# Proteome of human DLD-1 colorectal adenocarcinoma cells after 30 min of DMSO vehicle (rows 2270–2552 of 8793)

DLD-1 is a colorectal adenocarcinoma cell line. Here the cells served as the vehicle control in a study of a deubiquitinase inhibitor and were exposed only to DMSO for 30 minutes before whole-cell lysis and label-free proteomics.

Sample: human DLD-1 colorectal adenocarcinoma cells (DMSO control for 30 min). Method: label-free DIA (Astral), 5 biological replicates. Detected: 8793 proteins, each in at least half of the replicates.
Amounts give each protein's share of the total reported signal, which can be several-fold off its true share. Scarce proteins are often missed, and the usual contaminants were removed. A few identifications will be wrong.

rank	symbol	protein name	abundance (ppm)	seen in
2270	MEMO1	Protein MEMO1	49	5/5
2271	SNRPB2	U2 small nuclear ribonucleoprotein B''	49	5/5
2272	PINX1	PIN2/TERF1-interacting telomerase inhibitor 1	49	5/5
2273	STRN3	Striatin-3	49	5/5
2274	FAM98A	Protein FAM98A	49	5/5
2275	COMMD9	COMM domain-containing protein 9	49	5/5
2276	CDK5RAP3	CDK5 regulatory subunit-associated protein 3	49	5/5
2277	ALG5	Dolichyl-phosphate beta-glucosyltransferase	49	5/5
2278	RBM17	Splicing factor 45	49	5/5
2279	CD151	CD151 antigen	49	5/5
2280	CMSS1	Protein CMSS1	49	5/5
2281	MRPL28	Large ribosomal subunit protein bL28m	49	5/5
2282	SGPL1	Sphingosine-1-phosphate lyase 1	49	5/5
2283	EIF1AX	Eukaryotic translation initiation factor 1A, X-chromosomal	49	5/5
2284	POLR1D	DNA-directed RNA polymerases I and III subunit RPAC2	49	5/5
2285	PCGF2	Polycomb group RING finger protein 2	48	5/5
2286	PPIH	Peptidyl-prolyl cis-trans isomerase H	48	5/5
2287	MRE11	Double-strand break repair protein MRE11	48	5/5
2288	ACOT9	Acyl-coenzyme A thioesterase 9, mitochondrial	48	5/5
2289	NOC4L	Nucleolar complex protein 4 homolog	48	5/5
2290	ELP3	Elongator complex protein 3	48	5/5
2291	TOLLIP	Toll-interacting protein	48	5/5
2292	NECTIN2	Nectin-2	48	5/5
2293	HSPA13	Heat shock 70 kDa protein 13	48	5/5
2294	QDPR	Dihydropteridine reductase	48	5/5
2295	MRPS16	Small ribosomal subunit protein bS16m	48	5/5
2296	GNA13	Guanine nucleotide-binding protein subunit alpha-13	48	5/5
2297	NDUFB9	NADH dehydrogenase [ubiquinone] 1 beta subcomplex subunit 9	48	5/5
2298	TMX3	Protein disulfide-isomerase TMX3	48	5/5
2299	LYRM7	Complex III assembly factor LYRM7	48	5/5
2300	NDUFS5	NADH dehydrogenase [ubiquinone] iron-sulfur protein 5	48	5/5
2301	RTF2	Replication termination factor 2	48	5/5
2302	ADPRS	ADP-ribosylhydrolase ARH3	48	5/5
2303	ABI1	Abl interactor 1	48	5/5
2304	MAPK14	Mitogen-activated protein kinase 14	48	5/5
2305	POLR2E	DNA-directed RNA polymerases I, II, and III subunit RPABC1	48	5/5
2306	MRPL15	Large ribosomal subunit protein uL15m	48	5/5
2307	WBP11	WW domain-binding protein 11	48	5/5
2308	STAM2	Signal transducing adapter molecule 2	48	5/5
2309	EHD4	EH domain-containing protein 4	48	5/5
2310	VMA21	Vacuolar ATPase assembly integral membrane protein VMA21	48	5/5
2311	MFAP1	Microfibrillar-associated protein 1	48	5/5
2312	DNAJC11	DnaJ homolog subfamily C member 11	48	5/5
2313	AGTRAP	Type-1 angiotensin II receptor-associated protein	48	5/5
2314	TAX1BP3	Tax1-binding protein 3	48	5/5
2315	MRPL14	Large ribosomal subunit protein uL14m	48	5/5
2316	PDCD2L	Programmed cell death protein 2-like	47	5/5
2317	MRPS23	Small ribosomal subunit protein mS23	47	5/5
2318	CD2BP2	CD2 antigen cytoplasmic tail-binding protein 2	47	5/5
2319	PPP3R1	Calcineurin subunit B type 1	47	5/5
2320	ACYP1	Acylphosphatase-1	47	5/5
2321	NCEH1	Neutral cholesterol ester hydrolase 1	47	5/5
2322	EIF2B4	Translation initiation factor eIF2B subunit delta	47	5/5
2323	EEA1	Early endosome antigen 1	47	5/5
2324	NMD3	60S ribosomal export protein NMD3	47	5/5
2325	KRR1	KRR1 small subunit processome component homolog	47	5/5
2326	SERPINF1	Pigment epithelium-derived factor	47	5/5
2327	NXF1	Nuclear RNA export factor 1	47	5/5
2328	NOP10	H/ACA ribonucleoprotein complex subunit 3	47	5/5
2329	SYMPK	Symplekin	47	5/5
2330	INTS3	Integrator complex subunit 3	47	5/5
2331	GIPC1	PDZ domain-containing protein GIPC1	47	5/5
2332	RAB35	Ras-related protein Rab-35	47	5/5
2333	PTPN23	Tyrosine-protein phosphatase non-receptor type 23	47	5/5
2334	PPIL4	Peptidyl-prolyl cis-trans isomerase-like 4	47	5/5
2335	TMF1	TATA element modulatory factor	47	5/5
2336	PCID2	PCI domain-containing protein 2	47	5/5
2337	VAMP3	Vesicle-associated membrane protein 3	47	5/5
2338	MAPRE2	Microtubule-associated protein RP/EB family member 2	47	5/5
2339	LZIC	Protein LZIC	47	5/5
2340	SEH1L	Nucleoporin SEH1	47	5/5
2341	UBE2S	Ubiquitin-conjugating enzyme E2 S	47	5/5
2342	TOP2B	DNA topoisomerase 2-beta	47	5/5
2343	TAP2	Antigen peptide transporter 2	47	5/5
2344	ACADSB	Short/branched chain specific acyl-CoA dehydrogenase, mitochondrial	47	5/5
2345	ACSS2	Acetyl-coenzyme A synthetase, cytoplasmic	47	5/5
2346	SRP19	Signal recognition particle 19 kDa protein	47	5/5
2347	UTP3	Something about silencing protein 10	46	5/5
2348	MAPKAPK3	MAP kinase-activated protein kinase 3	46	5/5
2349	CUL2	Cullin-2	46	5/5
2350	STX4	Syntaxin-4	46	5/5
2351	CPT2	Carnitine O-palmitoyltransferase 2, mitochondrial	46	5/5
2352	GPKOW	G-patch domain and KOW motifs-containing protein	46	5/5
2353	TGIF1	Homeobox protein TGIF1	46	5/5
2354	NT5C2	Cytosolic purine 5'-nucleotidase	46	5/5
2355	RPP30	Ribonuclease P protein subunit p30	46	5/5
2356	GADD45GIP1	Large ribosomal subunit protein mL64	46	5/5
2357	SUN2	SUN domain-containing protein 2	46	5/5
2358	ARFGAP1	ADP-ribosylation factor GTPase-activating protein 1	46	5/5
2359	NUP37	Nucleoporin Nup37	46	5/5
2360	MRPS30	Large ribosomal subunit protein mL65	46	5/5
2361	TTC4	Tetratricopeptide repeat protein 4	46	5/5
2362	UTP18	U3 small nucleolar RNA-associated protein 18 homolog	46	5/5
2363	ZFPL1	Zinc finger protein-like 1	46	5/5
2364	UTP6	U3 small nucleolar RNA-associated protein 6 homolog	46	5/5
2365	MRPL49	Large ribosomal subunit protein mL49	46	5/5
2366	TXNL4A	Thioredoxin-like protein 4A	46	5/5
2367	AASDHPPT	L-aminoadipate-semialdehyde dehydrogenase-phosphopantetheinyl transferase	46	5/5
2368	TBCE	Tubulin-specific chaperone E	46	5/5
2369	LGALS8	Galectin-8	46	5/5
2370	CWF19L1	CWF19-like protein 1	46	5/5
2371	THNSL1	Threonine synthase-like 1	46	5/5
2372	RAB9A	Ras-related protein Rab-9A	46	5/5
2373	CSTF1	Cleavage stimulation factor subunit 1	46	5/5
2374	UNC13D	Protein unc-13 homolog D	46	5/5
2375	DPF2	Zinc finger protein ubi-d4	46	5/5
2376	TMEM165	Putative divalent cation/proton antiporter TMEM165	46	5/5
2377	HK2	Hexokinase-2	46	5/5
2378	PARD3	Partitioning defective 3 homolog	46	5/5
2379	DMAC1	Distal membrane-arm assembly complex protein 1	46	5/5
2380	PPFIBP1	Liprin-beta-1	46	5/5
2381	JMJD6	Bifunctional arginine demethylase and lysyl-hydroxylase JMJD6	45	5/5
2382	METTL26	Methyltransferase-like 26	45	5/5
2383	STXBP1	Syntaxin-binding protein 1	45	5/5
2384	CCDC137	Coiled-coil domain-containing protein 137	45	5/5
2385	PPP1R8	Nuclear inhibitor of protein phosphatase 1	45	5/5
2386	XPOT	Exportin-T	45	5/5
2387	RAD21	Double-strand-break repair protein rad21 homolog	45	5/5
2388	NUP153	Nuclear pore complex protein Nup153	45	5/5
2389	POLR2C	DNA-directed RNA polymerase II subunit RPB3	45	5/5
2390	MTG1	Mitochondrial ribosome-associated GTPase 1	45	5/5
2391	UBQLN4	Ubiquilin-4	45	5/5
2392	NUP205	Nuclear pore complex protein Nup205	45	5/5
2393	PSMG3	Proteasome assembly chaperone 3	45	5/5
2394	CDK9	Cyclin-dependent kinase 9	45	5/5
2395	THEM6	Protein THEM6	45	5/5
2396	CWC27	Spliceosome-associated protein CWC27 homolog	45	5/5
2397	CPVL	Probable serine carboxypeptidase CPVL	45	5/5
2398	CD46	Membrane cofactor protein	45	5/5
2399	NT5C3A	Cytosolic 5'-nucleotidase 3A	45	5/5
2400	ATPAF2	ATP synthase mitochondrial F1 complex assembly factor 2	45	5/5
2401	PKP3	Plakophilin-3	45	5/5
2402	APOBEC3C	DNA dC->dU-editing enzyme APOBEC-3C	45	5/5
2403	CA2	Carbonic anhydrase 2	45	5/5
2404	GNL3L	Guanine nucleotide-binding protein-like 3-like protein	45	5/5
2405	SARG	Specifically androgen-regulated gene protein	45	5/5
2406	RTF1	RNA polymerase-associated protein RTF1 homolog	45	5/5
2407	PTK6	Protein-tyrosine kinase 6	45	5/5
2408	SACM1L	Phosphatidylinositol-3-phosphatase SAC1	45	5/5
2409	QRICH1	Transcriptional regulator QRICH1	44	5/5
2410	PRPF3	U4/U6 small nuclear ribonucleoprotein Prp3	44	5/5
2411	PATL1	Protein PAT1 homolog 1	44	5/5
2412	GABARAPL2	Gamma-aminobutyric acid receptor-associated protein-like 2	44	5/5
2413	GNG5	Guanine nucleotide-binding protein G(I)/G(S)/G(O) subunit gamma-5	44	5/5
2414	QTRT2	Queuine tRNA-ribosyltransferase accessory subunit 2	44	5/5
2415	HPCAL1	Hippocalcin-like protein 1	44	5/5
2416	HGH1	Protein HGH1 homolog	44	5/5
2417	VWA8	von Willebrand factor A domain-containing protein 8	44	5/5
2418	IAH1	Isoamyl acetate-hydrolyzing esterase 1 homolog	44	5/5
2419	PRPSAP1	Phosphoribosyl pyrophosphate synthase-associated protein 1	44	5/5
2420	ATP6V0D1	V-type proton ATPase subunit d 1	44	5/5
2421	RBM28	RNA-binding protein 28	44	5/5
2422	SAMHD1	Deoxynucleoside triphosphate triphosphohydrolase SAMHD1	44	5/5
2423	YKT6	Synaptobrevin homolog YKT6	44	5/5
2424	TOR1A	Torsin-1A	44	5/5
2425	USP9X	Ubiquitin carboxyl-terminal hydrolase 9X	44	5/5
2426	CBFB	Core-binding factor subunit beta	44	5/5
2427	CASK	Peripheral plasma membrane protein CASK	44	5/5
2428	PRKACA	cAMP-dependent protein kinase catalytic subunit alpha	44	5/5
2429	RRP7A	Ribosomal RNA-processing protein 7 homolog A	44	5/5
2430	MAPKAPK5	MAP kinase-activated protein kinase 5	44	5/5
2431	BCKDHB	2-oxoisovalerate dehydrogenase subunit beta, mitochondrial	44	5/5
2432	MT-ATP8	ATP synthase F(0) complex subunit 8	44	5/5
2433	NUDT15	Nucleotide triphosphate diphosphatase NUDT15	44	5/5
2434	GFUS	GDP-L-fucose synthase	44	5/5
2435	HMGCL	Hydroxymethylglutaryl-CoA lyase, mitochondrial	44	5/5
2436	DIMT1	Dimethyladenosine transferase	44	5/5
2437	RGS10	Regulator of G-protein signaling 10	44	5/5
2438	IPO8	Importin-8	44	5/5
2439	CUL1	Cullin-1	43	5/5
2440	ITPR3	Inositol 1,4,5-trisphosphate-gated calcium channel ITPR3	43	5/5
2441	NUP214	Nuclear pore complex protein Nup214	43	5/5
2442	MTX2	Metaxin-2	43	5/5
2443	MRPS18B	Small ribosomal subunit protein mS40	43	5/5
2444	FXR2	RNA-binding protein FXR2	43	5/5
2445	UBE2O	(E3-independent) E2 ubiquitin-conjugating enzyme	43	5/5
2446	ELP1	Elongator complex protein 1	43	5/5
2447	POMP	Proteasome maturation protein	43	5/5
2448	MRPS34	Small ribosomal subunit protein mS34	43	5/5
2449	STX3	Syntaxin-3	43	5/5
2450	GBA1	Lysosomal acid glucosylceramidase	43	5/5
2451	SMAD3	Mothers against decapentaplegic homolog 3	43	5/5
2452	LSG1	Large subunit GTPase 1 homolog	43	5/5
2453	PRCC	Proline-rich protein PRCC	43	5/5
2454	POLR1G	DNA-directed RNA polymerase I subunit RPA34	43	5/5
2455	TSPAN3	Tetraspanin-3	43	5/5
2456	CASP6	Caspase-6	43	5/5
2457	FAHD2A	Oxaloacetate tautomerase FAHD2A, mitochondrial	43	5/5
2458	ILK	Scaffold protein ILK	43	5/5
2459	VPS28	Vacuolar protein sorting-associated protein 28 homolog	43	5/5
2460	TMEM214	Transmembrane protein 214	43	5/5
2461	PGK2	Phosphoglycerate kinase 2	43	5/5
2462	FBLN1	Fibulin-1	43	5/5
2463	ALDH1L1	Cytosolic 10-formyltetrahydrofolate dehydrogenase	43	5/5
2464	C11orf98	Uncharacterized protein C11orf98	43	5/5
2465	DNAJC5	DnaJ homolog subfamily C member 5	43	5/5
2466	PSME3IP1	PSME3-interacting protein	43	5/5
2467	PLAA	Phospholipase A-2-activating protein	43	5/5
2468	GIGYF2	GRB10-interacting GYF protein 2	43	5/5
2469	MED4	Mediator of RNA polymerase II transcription subunit 4	43	5/5
2470	ACOT1	Acyl-coenzyme A thioesterase 1	43	5/5
2471	FLNC	Filamin-C	43	4/5
2472	DR1	Protein Dr1	43	5/5
2473	NDUFB4	NADH dehydrogenase [ubiquinone] 1 beta subcomplex subunit 4	43	5/5
2474	VRK1	Serine/threonine-protein kinase VRK1	43	5/5
2475	PRP4K	Serine/threonine-protein kinase PRP4 homolog	43	5/5
2476	ACSL1	Long-chain-fatty-acid--CoA ligase 1	43	5/5
2477	PDLIM7	PDZ and LIM domain protein 7	43	5/5
2478	MRPS35	Small ribosomal subunit protein mS35	43	5/5
2479	OSBPL8	Oxysterol-binding protein-related protein 8	43	5/5
2480	PMVK	Phosphomevalonate kinase	42	5/5
2481	USP15	Ubiquitin carboxyl-terminal hydrolase 15	42	5/5
2482	HIP1	Huntingtin-interacting protein 1	42	5/5
2483	TRIP6	Thyroid receptor-interacting protein 6	42	5/5
2484	P3H1	Prolyl 3-hydroxylase 1	42	5/5
2485	MTPAP	Poly(A) RNA polymerase, mitochondrial	42	5/5
2486	GPC1	Glypican-1	42	5/5
2487	RAB3GAP1	Rab3 GTPase-activating protein catalytic subunit	42	5/5
2488	CDK13	Cyclin-dependent kinase 13	42	5/5
2489	RBM15	RNA-binding protein 15	42	5/5
2490	LRRC1	Leucine-rich repeat-containing protein 1	42	5/5
2491	ADD3	Gamma-adducin	42	5/5
2492	DRAP1	Dr1-associated corepressor	42	5/5
2493	PIP4K2C	Phosphatidylinositol 5-phosphate 4-kinase type-2 gamma	42	5/5
2494	NPLOC4	Nuclear protein localization protein 4 homolog	42	5/5
2495	CREB1	Cyclic AMP-responsive element-binding protein 1	42	5/5
2496	ISY1	Pre-mRNA-splicing factor ISY1 homolog	42	5/5
2497	TNPO3	Transportin-3	42	5/5
2498	GDPD3	Lysophospholipase D GDPD3	42	5/5
2499	MEAK7	MTOR-associated protein MEAK7	42	5/5
2500	SDF2	Stromal cell-derived factor 2	42	5/5
2501	UTP14A	U3 small nucleolar RNA-associated protein 14 homolog A	42	5/5
2502	TP53RK	EKC/KEOPS complex subunit TP53RK	42	5/5
2503	PDS5B	Sister chromatid cohesion protein PDS5 homolog B	42	5/5
2504	CPSF3	Cleavage and polyadenylation specificity factor subunit 3	42	5/5
2505	BCAM	Basal cell adhesion molecule	42	5/5
2506	CFDP1	Craniofacial development protein 1	42	5/5
2507	ATP2B1	Plasma membrane calcium-transporting ATPase 1	42	5/5
2508	HPF1	Histone PARylation factor 1	42	5/5
2509	RBX1	E3 ubiquitin-protein ligase RBX1	42	5/5
2510	RAD23A	UV excision repair protein RAD23 homolog A	42	5/5
2511	EIF4EBP1	Eukaryotic translation initiation factor 4E-binding protein 1	42	5/5
2512	GOLM1	Golgi membrane protein 1	42	5/5
2513	DCP1A	mRNA-decapping enzyme 1A	42	5/5
2514	GTF2E2	Transcription initiation factor IIE subunit beta	42	5/5
2515	OVCA2	Esterase OVCA2	42	5/5
2516	BRCC3	Lys-63-specific deubiquitinase BRCC36	42	5/5
2517	NLRP2	NACHT, LRR and PYD domains-containing protein 2	42	5/5
2518	GAPVD1	GTPase-activating protein and VPS9 domain-containing protein 1	42	5/5
2519	SMARCD2	SWI/SNF-related matrix-associated actin-dependent regulator of chromatin subfamily D member 2	42	5/5
2520	UBE2T	Ubiquitin-conjugating enzyme E2 T	42	5/5
2521	SLC39A14	Metal cation symporter ZIP14	42	5/5
2522	SLC39A7	Zinc transporter SLC39A7	42	5/5
2523	UBL4A	Ubiquitin-like protein 4A	42	5/5
2524	QSOX2	Sulfhydryl oxidase 2	42	5/5
2525	QTRT1	Queuine tRNA-ribosyltransferase catalytic subunit 1	42	5/5
2526	MINPP1	Multiple inositol polyphosphate phosphatase 1	42	5/5
2527	PERP	p53 apoptosis effector related to PMP-22	42	5/5
2528	CCDC51	Mitochondrial potassium channel	42	5/5
2529	SCCPDH	Saccharopine dehydrogenase-like oxidoreductase	41	5/5
2530	CLPTM1	Putative lipid scramblase CLPTM1	41	5/5
2531	PRKACB	cAMP-dependent protein kinase catalytic subunit beta	41	5/5
2532	MRPL27	Large ribosomal subunit protein bL27m	41	5/5
2533	WASHC5	WASH complex subunit 5	41	5/5
2534	MRPL50	Large ribosomal subunit protein mL50	41	5/5
2535	AUP1	Lipid droplet-regulating VLDL assembly factor AUP1	41	5/5
2536	COPS7A	COP9 signalosome complex subunit 7a	41	5/5
2537	PAWR	PRKC apoptosis WT1 regulator protein	41	5/5
2538	RTCA	RNA 3'-terminal phosphate cyclase	41	5/5
2539	MAGED2	Melanoma-associated antigen D2	41	5/5
2540	ARHGAP17	Rho GTPase-activating protein 17	41	5/5
2541	TACC2	Transforming acidic coiled-coil-containing protein 2	41	5/5
2542	CETN3	Centrin-3	41	5/5
2543	HOOK1	Protein Hook homolog 1	41	5/5
2544	AKR1C3	Aldo-keto reductase family 1 member C3	41	5/5
2545	PLRG1	Pleiotropic regulator 1	41	5/5
2546	NT5DC1	5'-nucleotidase domain-containing protein 1	41	5/5
2547	MRPL2	Large ribosomal subunit protein uL2m	41	5/5
2548	YY1	Transcriptional repressor protein YY1	41	5/5
2549	WDFY1	WD repeat and FYVE domain-containing protein 1	41	5/5
2550	OTUD6B	Deubiquitinase OTUD6B	41	5/5
2551	NOL10	Nucleolar protein 10	41	5/5
2552	YTHDC1	YTH domain-containing protein 1	41	5/5